Mus musculus N-acyl-aromatic-L-amino acid amidohydrolase (carboxylate-forming) (Acy3)

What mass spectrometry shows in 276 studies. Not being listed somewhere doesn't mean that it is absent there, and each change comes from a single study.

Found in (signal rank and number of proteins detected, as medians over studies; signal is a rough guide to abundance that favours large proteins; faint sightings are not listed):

- kidney tubules [no. 46 of 6100 (2 studies, 38 to 54)]
- kidney [no. 56 of 4600 (29 studies, middle half 29 to 190)]
- kidney glomerulus [no. 310 of 8800 (1 study)]
- kidney cortex [no. 160 of 1700 (2 studies, 17 to 300)]
- urine [no. 150 of 640 (3 studies, 130 to 170)]
- abscess interface (Mus musculus with Staphylococcus aureus) [no. 300 of 2200 (1 study)]
- kidney (Mus musculus with Mouse kidney parvovirus) [no. 350 of 2100 (1 study)]
- glomerulus [no. 570 of 5100 (4 studies, 37 to 960)]
- blood plasma (Mus musculus with Candida albicans) [no. 180 of 450 (1 study)]
- liver [no. 710 of 4500 (91 studies, middle half 570 to 920)]
- nucleus pulposus [no. 820 of 4300 (1 study)]
- Paneth cells [no. 860 of 4600 (1 study)]
- Paneth cells (Mus musculus with Salmonella enterica) [no. 880 of 4600 (1 study)]
- kidney abscess (Mus musculus with Staphylococcus aureus) [no. 600 of 2100 (1 study)]
- right atrium [no. 1000 of 5500 (2 studies, 530 to 1500)]
- renal proximal tubule cells [no. 640 of 2000 (1 study)]
- gonadal adipose tissue [no. 1200 of 6400 (1 study)]
- subcutaneous adipose tissue [no. 1200 of 6200 (2 studies, 770 to 1600)]
- left ventricle [no. 1000 of 4800 (5 studies, 830 to 1700)]
- peripheral nerve [no. 840 of 2900 (1 study)]
- adipose tissue [no. 1300 of 6500 (1 study)]
- hepatocytes [no. 1200 of 4900 (4 studies, 490 to 2500)]
- visceral adipose tissue [no. 1300 of 6300 (2 studies, 910 to 1700)]
- left atrium [no. 1300 of 5300 (2 studies, 770 to 1800)]
- right ventricle [no. 1300 of 4800 (4 studies, 1000 to 1800)]
- heart [no. 1200 of 4000 (24 studies, middle half 1000 to 1600)]
- epididymal white adipose tissue [no. 1400 of 4800 (5 studies, 890 to 2800)]
- primary hepatocytes [no. 1500 of 4900 (2 studies, 680 to 2300)]
- fetal liver HSPCs [no. 1200 of 3300 (1 study)]
- subcutaneous white adipose tissue [no. 1700 of 6100 (3 studies, 1300 to 2300)]
- brown adipose tissue [no. 1500 of 4600 (9 studies, middle half 1300 to 1700)]
- heart left ventricle [no. 1500 of 4600 (4 studies, 1100 to 1900)]
- midbrain [no. 1600 of 5100 (1 study)]
- liver endothelial cells [no. 1500 of 4100 (1 study)]
- spinal cord [no. 1400 of 3500 (3 studies, 1400 to 1800)]
- spermatogonia [no. 1900 of 5900 (2 studies, 1600 to 2200)]
- heart infarct border zone [no. 1400 of 2900 (1 study)]
- distal colon [no. 2000 of 6000 (1 study)]
- intestine [no. 1800 of 4500 (3 studies, 550 to 2200)]
- ileum [no. 2100 of 6100 (1 study)]
- small intestine [no. 2100 of 6000 (2 studies, 1600 to 2700)]
- cerebrospinal fluid [no. 1200 of 1800 (1 study)]
- proximal colon [no. 2200 of 5900 (1 study)]
- mesangial cells [no. 1800 of 3500 (1 study)]
- glomeruli [no. 2900 of 9700 (1 study)]
- AML12 cells [no. 2300 of 5800 (2 studies, 1800 to 2800)]
- mIMCD3 cells [no. 2300 of 5500 (1 study)]
- brain endothelial cells [no. 2200 of 4900 (2 studies, 2000 to 2300)]
- skeletal muscle [no. 2200 of 4600 (3 studies, 2000 to 4700)]
- small intestine epithelium [no. 2200 of 4900 (1 study)]
- sciatic nerve [no. 2600 of 6700 (4 studies, 1400 to 3800)]
- jejunum [no. 2400 of 5400 (3 studies, 440 to 3100)]
- liver sinusoidal endothelial cells [no. 2600 of 6500 (1 study)]
- large intestine [no. 2900 of 7300 (1 study)]
- forebrain [no. 3100 of 7600 (1 study)]
- cancer-associated fibroblasts [no. 2600 of 5500 (1 study)]
- thoracic aorta [no. 3200 of 7900 (1 study)]
- cortex [no. 3000 of 6700 (1 study)]
- soleus muscle [no. 2400 of 4200 (1 study)]
- cardiomyocytes [no. 2800 of 5800 (2 studies, 2000 to 3600)]
- reprogrammed hepatocytes [no. 2300 of 3800 (1 study)]
- BV-2 cells [no. 3300 of 8100 (1 study)]
- pericytes [no. 2700 of 5000 (1 study)]
- gonadal white adipocytes [no. 3400 of 7600 (1 study)]
- glomerular endothelial cells [no. 2400 of 4000 (1 study)]
- ovary [no. 3200 of 6900 (2 studies, 2800 to 3700)]
- cerebellum [no. 3200 of 6900 (3 studies, 2500 to 3400)]
- Ba/F3 cells [no. 2800 of 4900 (1 study)]
- fibroblasts [no. 2800 of 4800 (1 study)]
- lung [no. 3600 of 7900 (5 studies, 1600 to 4600)]
- calvarial osteoblasts [no. 2900 of 4800 (1 study)]
- colon [no. 3900 of 8200 (4 studies, 2100 to 5200)]
- mammary xenograft tumor (Homo sapiens with Mus musculus) [no. 3900 of 8100 (1 study)]
- cecum [no. 2800 of 4200 (1 study)]
- colon epithelial cells [no. 3600 of 6800 (1 study)]
- cerebral cortex [no. 3600 of 6800 (1 study)]
- dorsal root ganglion [no. 4200 of 8800 (2 studies, 3400 to 5100)]
- Hepa 1-6 cells [no. 3500 of 6100 (2 studies, 2200 to 4900)]
- embryonic fibroblasts [no. 4000 of 7900 (2 studies, 3500 to 4600)]
- testis [no. 4200 of 8400 (3 studies, 2600 to 4900)]
- pancreatic cancer organoids [no. 3400 of 5100 (1 study)]
- pancreatic cancer cells [no. 4100 of 7100 (1 study)]
- NSC-34 cells [no. 3900 of 6300 (1 study)]
- B16 cells [no. 3700 of 5600 (1 study)]
- podocytes [no. 4300 of 7400 (1 study)]
- cortical astrocytes [no. 4100 of 6500 (1 study)]
- B16-F10 cells [no. 4400 of 7400 (1 study)]
- spleen [no. 4800 of 8500 (4 studies, 3400 to 5600)]
- brain [no. 4400 of 7200 (8 studies, middle half 4000 to 4700)]
- peritoneal macrophages [no. 4400 of 6800 (1 study)]
- astrocytes [no. 4500 of 6800 (2 studies, 4000 to 4900)]

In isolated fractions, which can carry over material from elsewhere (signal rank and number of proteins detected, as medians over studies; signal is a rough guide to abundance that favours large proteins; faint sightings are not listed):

- kidney, ribosomes [no. 66 of 310 (1 study)]
- kidney, nuclear extract [no. 430 of 7200 (1 study)]
- primary hepatocytes, culture medium [no. 300 of 2900 (1 study)]
- kidney, extracted fraction [no. 320 of 2300 (1 study)]
- liver, cytoplasm [no. 870 of 6600 (1 study)]
- liver, post-nuclear supernatant [no. 780 of 3800 (1 study)]
- liver, mitochondria [no. 720 of 2700 (1 study)]
- liver, membranes [no. 950 of 3500 (1 study)]
- brain microvessels, microvascular fragments [no. 2000 of 9100 (1 study)]

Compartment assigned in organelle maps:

- cytoplasm [liver]

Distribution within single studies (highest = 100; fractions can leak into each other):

- right atrium 100, left atrium 57, right ventricle 30, left ventricle 23
- mesangial cells 100, glomerular endothelial cells 50
- kidney 100, lung 34, liver 34, heart 32, down to spleen 23
- kidney 100, liver 9, brain 5
- kidney 100
- BV-2 cells 100, cultured microglia 16
- kidney 100, liver 10, brain 3
- kidney 100, heart 7, liver 5, gonadal adipose tissue 4, down to brain 1
- dorsal spinal cord 100, sciatic nerve 87, dorsal root ganglion 51

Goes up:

- adenine-induced chronic kidney disease vs control diet, both vehicle-treated [tibial bone marrow of adult male C57BL/6JCrl mice]: 1.6× (n=5)
- 4 weeks vs 1 week of age [brain of C57BL/6J mice]: 2.3× (n=9)
- Emc3 knockout vs floxed control [brown adipose tissue of mice]: 1.7× (n=3)
- Zbed6 knockout vs wild type [C2C12 mouse myoblast cells]: 1.6×
- germ-free vs conventional microbiota [cecum of adult female C57BL/6J mice]: 3.1× (n=7)
- PD0325901 only (CHIR99021 withdrawn) for 3 days vs 2iL [mouse E14Tg2a embryonic stem cells]: 1.5× (n=3)
- COX10 knockout vs wild type [gastrocnemius muscle of adult male mice]: 1.7× (n=3)
- 4 weeks vs 1 week of age [kidney of C57BL/6J mice]: 5.6× (n=10)
- NPLC0393 vs no NPLC0393, both with CCl4 [liver of male C57BL/6 mice]: 1.3× (n=3)
- 4 weeks vs 1 week of age [liver of C57BL/6J mice]: 1.9× (n=10)
- tirapazamine-resistant subline (kept in 5 µM tirapazamine) vs parental line [mouse MH22a hepatoma cells]: 2× (n=3)
- Mfn2 knockout vs control, at 8 weeks [YFP-high sorted Purkinje neurons of mice]: 5.9× (n=3)

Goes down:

- Igf2 GGCT motif deletion vs wild type [C2C12 mouse myoblast cell lysates]: 3.5×
- wild-type C. rodentium-attached cells (6 dpi) vs uninfected [EpCAM+ colonic epithelial cells sorted from distal colon of C57BL/6 mice]: 4× (n=3)
- CRM12 C. rodentium-attached cells (6 dpi) vs uninfected [EpCAM+ colonic epithelial cells sorted from distal colon of C57BL/6 mice]: 3.2× (n=3)
- CLPP siRNA vs control, both treated with 1.5 mM IMT for 48 h [mouse embryonic fibroblasts]: 1.8× (n=4)
- 4 weeks high-fat diet then 4 weeks chow vs 8 weeks regular chow [epididymal visceral white adipose tissue of mice]: 3.7× (n=5)
- Bud23 knockout (Mck-Cre) vs Cre-negative littermate control [hearts of 26-day-old Bud23 fl/fl mice]: 1.7× (n=3)
- Rbm20-R636Q homozygous (DCM) vs wild type, both given PBS [hearts of mice]: 1.6× (n=4)
- Rbm20 R636Q knock-in vs wild type [NP-40 soluble fraction of left ventricles of 14-17 week old mice]: 1.5× (n=6)
- wild-type Citrobacter rodentium infection vs uninfected [intestinal epithelial cells isolated from the colon of mice]: 2.5× (n=2)
- AEP knockout vs wild type [kidney lysosomal fractions of mice]: 1.6× (n=3)
- unilateral ureteral obstruction vs sham operation [kidney of adult mice]: 6.6× (n=5)
- Pkd1nl/nl vs wild type [extracted fraction of kidneys from mice]: 3.5× (n=4)
- high-fat diet, L-NAME and chronic hypoxia vs standard chow diet [left ventricle of adult mice]: 1.6× (n=5)
- Apc/Smad4 intestinal cancer cachexia vs wild-type littermates, females [liver of C57BL/6N-background mice]: 1.4× (n=2)
- Apc/Smad4 intestinal cancer cachexia vs wild-type littermates, males [liver of C57BL/6N-background mice]: 1.5× (n=2)
- SEKI melanoma xenograft cachexia vs tumour-free controls, females [liver of BALB/c nude mice]: 1.3× (n=2)
- SEKI melanoma xenograft cachexia vs tumour-free controls, males [liver of BALB/c nude mice]: 1.4× (n=2)
- CCl4 vs olive oil control [liver of male C57BL/6 mice]: 1.4× (n=3)
- MYC-driven hepatocellular carcinoma (MYC on) vs normal liver (MYC off) [liver of LAP-tTA/tetO-MYC mice]: 2.4× (n=9)
- hepatocyte Tsc1 knockout with RagA GTP vs wild type [livers of adult female mice after 24 h fasting]: 1.9× (n=4)
- liver-specific Lonp1 knockout vs wild type [liver of mice]: 2.5× (n=3)
- hepatocyte-specific Atg7 knockout vs control [cytoplasmic fraction of livers from 3-month-old C57BL/6 mice]: 1.8×
- low arginine vs normal arginine medium, both with GCN2iB [mouse MBEC4 brain microvascular endothelial cells]: 2.2× (n=3)
- Ndufs4 knockout vs non-targeting control [allograft tumors of mouse melanoma cells grown in C57BL/6 mice]: 1.7× (n=4)
- siRNA knockdown vs negative control siRNA [cultured NG2-positive pericytes from mouse skin]: 1.5× (n=3)
- overfeeding-induced obesity vs ad libitum obesity [conditioned medium from ex vivo cultured perigonadal adipose tissue of adult male C57BL/6J mice]: 1.7× (n=5)
- Pkp2 conditional knockout vs control [right ventricle of mice]: 1.6× (n=5)
- high-fat diet, L-NAME and chronic hypoxia vs standard chow diet [right ventricle of adult mice]: 1.8× (n=4)
- pathogenic Th2 (TSLP + anti-GITR) vs classical Th2 polarisation, in HDAC1 knockout cells [in vitro polarised CD4+ T cells from spleen and lymph nodes of mice]: 1.9× (n=4)

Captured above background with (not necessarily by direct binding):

- HNF1B pull-down vs IgG control [chromatin immunoprecipitates from formaldehyde-crosslinked kidney of C57BL/6N mice]: 5.1× (n=4)

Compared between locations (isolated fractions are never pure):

- abscess interface vs cortex, 10 days post infection [Mus musculus]: 9.2× lower (n=2)
- isolated brain endothelial cells vs full brain tissue [Mus musculus]: 2.9× higher (n=4)
- dorsal spinal cord vs dorsal root ganglia [Mus musculus]: 1.9× higher (n=6)
- kidney vs brain [Mus musculus]: 18× higher (n=2)
- kidney vs brain [Mus musculus]: 28× higher (n=2)
- kidney vs liver, ZT4 [Mus musculus nuclear extract]: 17× higher (n=3)
- kidney vs liver, ZT7 [Mus musculus nuclear extract]: 21× higher (n=3)
- kidney vs liver, ZT10 [Mus musculus nuclear extract]: 4.4× higher (n=3)
- abscess vs cortex, 4 days post infection [Mus musculus]: 2.7× lower (n=3)
- left atrium vs left ventricle [heart tissue of mice]: 2.5× higher (n=3)
- lobule layer 8 vs lobule layer 1 [hepatocytes sorted by CD73 and E-cadherin from mouse liver]: 1.5× higher (n=5)
- liver vs kidney [Mus musculus]: 2.9× lower (n=4)
- liver vs brain [Mus musculus]: 1.6× higher (n=2)
- liver vs brain [Mus musculus]: 3× higher (n=2)
- lung vs kidney [Mus musculus]: quantified only in kidney (n=3)
- lung vs liver [Mus musculus membranes]: quantified only in Liver untreated (n=3)
- lung vs liver, ZT7 [Mus musculus nuclear extract]: quantified only in Liver ZT7 (n=3)
- lung vs liver, ZT10 [Mus musculus nuclear extract]: quantified only in Liver ZT10 (n=3)
- mesangial cells vs endothelial cells [Mus musculus]: 2× higher (n=5)
- right atrium vs right ventricle [heart tissue of mice]: 3.3× higher (n=3)